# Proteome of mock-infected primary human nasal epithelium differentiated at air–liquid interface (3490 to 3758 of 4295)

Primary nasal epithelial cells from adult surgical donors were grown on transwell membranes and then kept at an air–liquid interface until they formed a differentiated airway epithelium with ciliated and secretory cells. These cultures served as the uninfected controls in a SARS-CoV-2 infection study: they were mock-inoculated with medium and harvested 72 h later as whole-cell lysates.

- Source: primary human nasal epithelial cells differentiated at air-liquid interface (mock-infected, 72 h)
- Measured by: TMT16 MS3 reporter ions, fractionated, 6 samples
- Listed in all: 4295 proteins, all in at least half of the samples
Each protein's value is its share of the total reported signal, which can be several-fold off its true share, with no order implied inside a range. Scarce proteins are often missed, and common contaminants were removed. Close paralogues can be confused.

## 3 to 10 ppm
- ABHD12 Lysophosphatidylserine lipase ABHD12
- ACAA2 3-ketoacyl-CoA thiolase, mitochondrial
- ACOT7 Cytosolic acyl coenzyme A thioester hydrolase
- ACTR10 Actin-related protein 10
- ADAM9 Disintegrin and metalloproteinase domain-containing protein 9
- AGTRAP Type-1 angiotensin II receptor-associated protein
- AHI1 Jouberin
- AKAP8L A-kinase anchor protein 8-like
- ANKRD28 Serine/threonine-protein phosphatase 6 regulatory ankyrin repeat subunit A
- AP1G2 AP-1 complex subunit gamma-like 2
- ARHGAP17/ARHGAP44 Rho GTPase-activating protein 17
- ARL2 ADP-ribosylation factor-like protein 2
- ARMCX2 Armadillo repeat-containing X-linked protein 2
- ARVCF Splicing regulator ARVCF
- ASF1A Histone chaperone ASF1A
- ATP5MF ATP synthase F(0) complex subunit f, mitochondrial
- ATP6V0A1 V-type proton ATPase 116 kDa subunit a 1
- ATP6V1C2 V-type proton ATPase subunit C 2
- ATP6V1G1 V-type proton ATPase subunit G 1
- ATPAF1 ATP synthase mitochondrial F1 complex assembly factor 1
- B4GALT4 Beta-1,4-galactosyltransferase 4
- BACC1 BPTF-associated chromatin complex component 1
- BAG2 BAG family molecular chaperone regulator 2
- BCKDHA 2-oxoisovalerate dehydrogenase subunit alpha, mitochondrial
- BCKDHB 2-oxoisovalerate dehydrogenase subunit beta, mitochondrial
- BCR Breakpoint cluster region protein
- BIRC6 Dual E2 ubiquitin-conjugating enzyme/E3 ubiquitin-protein ligase BIRC6
- C2orf81 Uncharacterized protein C2orf81
- CAPN7 Calpain-7
- CC2D2A Coiled-coil and C2 domain-containing protein 2A
- CCP110 Centriolar coiled-coil protein of 110 kDa
- CCS Copper chaperone for superoxide dismutase
- CD81 CD81 antigen
- CD99 CD99 antigen
- CDC23 Cell division cycle protein 23 homolog
- CDKN2A Cyclin-dependent kinase inhibitor 2A
- CENPC Centromere protein C
- CEP120 Centrosomal protein of 120 kDa
- CEP170B Centrosomal protein of 170 kDa protein B
- CEP43 Centrosomal protein 43
- CFAP410 Cilia- and flagella-associated protein 410
- CFAP54 Cilia- and flagella-associated protein 54
- CHAMP1 Chromosome alignment-maintaining phosphoprotein 1
- CHMP6 Charged multivesicular body protein 6
- CIAO3 Cytosolic iron-sulfur assembly component 3
- CLDN7 Claudin-7
- CLPTM1 Putative lipid scramblase CLPTM1
- COG5 Conserved oligomeric Golgi complex subunit 5
- COLGALT1 Procollagen galactosyltransferase 1
- COMMD2 COMM domain-containing protein 2
- COMMD8 COMM domain-containing protein 8
- COQ8B Atypical kinase COQ8B, mitochondrial
- CTDP1 RNA polymerase II subunit A C-terminal domain phosphatase
- CYB5D1 Cytochrome b5 domain-containing protein 1
- CYBC1 Cytochrome b-245 chaperone 1
- DAPP1 Dual adapter for phosphotyrosine and 3-phosphotyrosine and 3-phosphoinositide
- DDX47 Probable ATP-dependent RNA helicase DDX47
- DHODH Dihydroorotate dehydrogenase (quinone), mitochondrial
- DMAC2L ATP synthase subunit s, mitochondrial
- DNAAF9 Dynein axonemal assembly factor 9
- DNAJB4 DnaJ homolog subfamily B member 4
- DNAJC17 DnaJ homolog subfamily C member 17
- DNAJC2 DnaJ homolog subfamily C member 2
- DNAJC9 DnaJ homolog subfamily C member 9
- DNASE2 Deoxyribonuclease-2-alpha
- DNTTIP1 Deoxynucleotidyltransferase terminal-interacting protein 1
- DOCK5 Dedicator of cytokinesis protein 5
- DOP1B Protein DOP1B
- DPP9 Dipeptidyl peptidase 9
- DR1 Protein Dr1
- DRC7 Dynein regulatory complex subunit 7
- DUSP14 Dual specificity protein phosphatase 14
- EIF2B2 Translation initiation factor eIF2B subunit beta
- ELOA Elongin-A
- EMC4 ER membrane protein complex subunit 4
- EPHA2 Ephrin type-A receptor 2
- ERN2 Serine/threonine-protein kinase/endoribonuclease IRE2
- EXOSC9 Exosome complex component RRP45
- FAIM Fas apoptotic inhibitory molecule 1
- FAM120C Constitutive coactivator of PPAR-gamma-like protein 2
- FAM169A Soluble lamin-associated protein of 75 kDa
- FBF1 Fas-binding factor 1
- FBXO6 F-box only protein 6
- FNDC3A Fibronectin type-III domain-containing protein 3A
- FNTB Protein farnesyltransferase subunit beta
- FXR2 RNA-binding protein FXR2
- G6PC3 Glucose-6-phosphatase 3
- GABPA GA-binding protein alpha chain
- GALNT5 Polypeptide N-acetylgalactosaminyltransferase 5
- GAN Gigaxonin
- GDPD1 Lysophospholipase D GDPD1
- GFER FAD-linked sulfhydryl oxidase ALR
- GNPNAT1 Glucosamine 6-phosphate N-acetyltransferase
- GOLGA4 Golgin subfamily A member 4
- GOLGA7/GOLGA7B Golgin subfamily A member 7
- GOLPH3L Golgi phosphoprotein 3-like
- GPAA1 GPI-anchor transamidase component GPAA1
- GPKOW G-patch domain and KOW motifs-containing protein
- GPT Alanine aminotransferase 1
- GTF3C3 General transcription factor 3C polypeptide 3
- HDDC2 5'-deoxynucleotidase HDDC2
- HERC6 Probable E3 ubiquitin-protein ligase HERC6
- HEXIM1 Protein HEXIM1
- HK2 Hexokinase-2
- HMGCS2 Hydroxymethylglutaryl-CoA synthase, mitochondrial
- HSDL1 Inactive hydroxysteroid dehydrogenase-like protein 1
- HSP90AB4P Putative heat shock protein HSP 90-beta 4
- IBA57 Iron-sulfur cluster assembly factor IBA57, mitochondrial
- INPP5K Inositol polyphosphate 5-phosphatase K
- INTS12 Integrator complex subunit 12
- INTS3 Integrator complex subunit 3
- IPO11 Importin-11
- IQCA1 Dynein regulatory complex protein 11
- IRAK4 Interleukin-1 receptor-associated kinase 4
- IRF2BPL Probable E3 ubiquitin-protein ligase IRF2BPL
- IRF9 Interferon regulatory factor 9
- ISY1 Pre-mRNA-splicing factor ISY1 homolog
- JTB Protein JTB
- KIF9 Kinesin-like protein KIF9
- KMT2A Histone-lysine N-methyltransferase 2A
- LAMTOR3 Ragulator complex protein LAMTOR3
- LBR Delta(14)-sterol reductase LBR
- LEMD3 Inner nuclear membrane protein Man1
- LENG1 Leukocyte receptor cluster member 1
- LIG3 DNA ligase 3
- LUC7L Putative RNA-binding protein Luc7-like 1
- LY75 Lymphocyte antigen 75
- MAP3K5 Mitogen-activated protein kinase kinase kinase 5
- MCEE Methylmalonyl-CoA epimerase, mitochondrial
- MDK Midkine
- MED4 Mediator of RNA polymerase II transcription subunit 4
- MEMO1 Protein MEMO1
- MFSD6 Major facilitator superfamily domain-containing protein 6
- MKS1 Tectonic-like complex member MKS1
- MPHOSPH8 M-phase phosphoprotein 8
- MRPL49 Large ribosomal subunit protein mL49
- MRPS23 Small ribosomal subunit protein mS23
- MRPS34 Small ribosomal subunit protein mS34
- MTHFD1L Monofunctional C1-tetrahydrofolate synthase, mitochondrial
- MTHFS 5-formyltetrahydrofolate cyclo-ligase
- MUC19 Mucin-19
- MUL1 Mitochondrial ubiquitin ligase activator of NFKB 1
- MYCBPAP MYCBP-associated protein
- NBEAL1 Neurobeachin-like protein 1
- NCBP2 Nuclear cap-binding protein subunit 2
- NECTIN4 Nectin-4
- NEK1 Serine/threonine-protein kinase Nek1
- NENF Neudesin
- NIPSNAP1 Protein NipSnap homolog 1
- NMD3 60S ribosomal export protein NMD3
- NOSIP Nitric oxide synthase-interacting protein
- NRDE2 Nuclear exosome regulator NRDE2
- NSRP1 Nuclear speckle splicing regulatory protein 1
- NUFIP2 FMR1-interacting protein NUFIP2
- OCRL Inositol polyphosphate 5-phosphatase OCRL
- ORMDL3/ORMDL1/ORMDL2 ORM1-like protein 3
- OSBPL8 Oxysterol-binding protein-related protein 8
- OSTF1 Osteoclast-stimulating factor 1
- P4HTM Transmembrane prolyl 4-hydroxylase
- PAAF1 Proteasomal ATPase-associated factor 1
- PARP14 Protein mono-ADP-ribosyltransferase PARP14
- PCDH1 Protocadherin-1
- PDCL3 Phosducin-like protein 3
- PDE4DIP Myomegalin
- PECR Peroxisomal trans-2-enoyl-CoA reductase
- PELO Protein pelota homolog
- PFDN5 Prefoldin subunit 5
- PHKB Phosphorylase b kinase regulatory subunit beta
- PI4KA Phosphatidylinositol 4-kinase alpha
- PIH1D1 PIH1 domain-containing protein 1
- PIK3C3 Phosphatidylinositol 3-kinase catalytic subunit type 3
- PIP4K2A Phosphatidylinositol 5-phosphate 4-kinase type-2 alpha
- PIP4P1 Type 1 phosphatidylinositol 4,5-bisphosphate 4-phosphatase
- PNKP Bifunctional polynucleotide phosphatase/kinase
- POLDIP2 Polymerase delta-interacting protein 2
- PPFIA1/PPFIA2 Liprin-alpha-1
- PPM1H Protein phosphatase 1H
- PPP1CC Serine/threonine-protein phosphatase PP1-gamma catalytic subunit
- PPP1R11 E3 ubiquitin-protein ligase PPP1R11
- PPP1R2/PPP1R2B Protein phosphatase inhibitor 2
- PPP2R5A Serine/threonine-protein phosphatase 2A 56 kDa regulatory subunit alpha isoform
- PPP6R1 Serine/threonine-protein phosphatase 6 regulatory subunit 1
- PPWD1 Peptidylprolyl isomerase domain and WD repeat-containing protein 1
- PRKAB1 5'-AMP-activated protein kinase subunit beta-1
- PRPF38A Pre-mRNA-splicing factor 38A
- PTDSS2 Phosphatidylserine synthase 2
- PTPN12 Tyrosine-protein phosphatase non-receptor type 12
- PTPRZ1 Receptor-type tyrosine-protein phosphatase zeta
- PTRHD1 Putative peptidyl-tRNA hydrolase PTRHD1
- PUS1 Pseudouridylate synthase 1 homolog
- PWP2 Periodic tryptophan protein 2 homolog
- PYCR2 Pyrroline-5-carboxylate reductase 2
- QRICH1 Transcriptional regulator QRICH1
- RABL3 Rab-like protein 3
- RBM15 RNA-binding protein 15
- RCOR1 REST corepressor 1
- RETSAT All-trans-retinol 13,14-reductase
- RGS22 Regulator of G-protein signaling 22
- RING1 E3 ubiquitin-protein ligase RING1
- RNF114 E3 ubiquitin-protein ligase RNF114
- RNF31 E3 ubiquitin-protein ligase RNF31
- RPE Ribulose-phosphate 3-epimerase
- RRP1 Ribosomal RNA processing protein 1 homolog A
- SAT2 Thialysine N-epsilon-acetyltransferase
- SEC24A Protein transport protein Sec24A
- SELENOO Protein adenylyltransferase SelO, mitochondrial
- SERPINB8 Serpin B8
- SH3BGRL2 SH3 domain-binding glutamic acid-rich-like protein 2
- SHMT1 Serine hydroxymethyltransferase, cytosolic
- SLC35F6 Solute carrier family 35 member F6
- SLC43A2 Large neutral amino acids transporter small subunit 4
- SMARCB1 SWI/SNF-related matrix-associated actin-dependent regulator of chromatin subfamily B member 1
- SMNDC1 Survival of motor neuron-related-splicing factor 30
- SMPD4 Sphingomyelin phosphodiesterase 4
- SNAP29 Synaptosomal-associated protein 29
- SNTN Sentan
- SNX18 Sorting nexin-18
- SPATA17 Spermatogenesis-associated protein 17
- SPATA33 Spermatogenesis-associated protein 33
- SPECC1 Cytospin-B
- SRM Spermidine synthase
- STAT2 Signal transducer and activator of transcription 2
- STRA6 Receptor for retinol uptake STRA6
- STX3 Syntaxin-3
- SUOX Sulfite oxidase, mitochondrial
- SYNGR1 Synaptogyrin-1
- SYNRG Synergin gamma
- TACC1 Transforming acidic coiled-coil-containing protein 1
- TAOK3/TAOK1 Serine/threonine-protein kinase TAO3
- TBC1D15 TBC1 domain family member 15
- TEP1 Telomerase protein component 1
- TEX264 Testis-expressed protein 264
- TEX9 Testis-expressed protein 9
- THOC5 THO complex subunit 5
- THOC6 THO complex subunit 6
- TMED1 Transmembrane emp24 domain-containing protein 1
- TMEM192 Transmembrane protein 192
- TMEM245 Transmembrane protein 245
- TMEM97 Sigma intracellular receptor 2
- TOMM40L Mitochondrial import receptor subunit TOM40B
- TRAF6 TNF receptor-associated factor 6
- TRMT2A tRNA (uracil-5-)-methyltransferase homolog A
- TRPV4 Transient receptor potential cation channel subfamily V member 4
- TRRAP Transformation/transcription domain-associated protein
- TSPAN15 Tetraspanin-15
- TTC21A Tetratricopeptide repeat protein 21A
- TTC39B Tetratricopeptide repeat protein 39B
- TUBGCP2 Gamma-tubulin complex component 2
- UBXN7 UBX domain-containing protein 7
- UEVLD Ubiquitin-conjugating enzyme E2 variant 3
- USP15 Ubiquitin carboxyl-terminal hydrolase 15
- USP24 Ubiquitin carboxyl-terminal hydrolase 24
- VKORC1L1 Vitamin K epoxide reductase complex subunit 1-like protein 1
- VPS16 Vacuolar protein sorting-associated protein 16 homolog
- VPS18 Vacuolar protein sorting-associated protein 18 homolog
- VPS50 Syndetin
- WASHC4 WASH complex subunit 4
- WDR33 pre-mRNA 3' end processing protein WDR33
- WDR45B WD repeat domain phosphoinositide-interacting protein 3
- WDR46 WD repeat-containing protein 46
- WDR48 WD repeat-containing protein 48
- WDR70 WD repeat-containing protein 70
- WNK3 Serine/threonine-protein kinase WNK3
- WTAP Pre-mRNA-splicing regulator WTAP
- XAB2 Pre-mRNA-splicing factor SYF1
- ZC3H11A Zinc finger CCCH domain-containing protein 11A
- ZC3H7A Zinc finger CCCH domain-containing protein 7A
- ZFAND1 AN1-type zinc finger protein 1
- ZFYVE19 Abscission/NoCut checkpoint regulator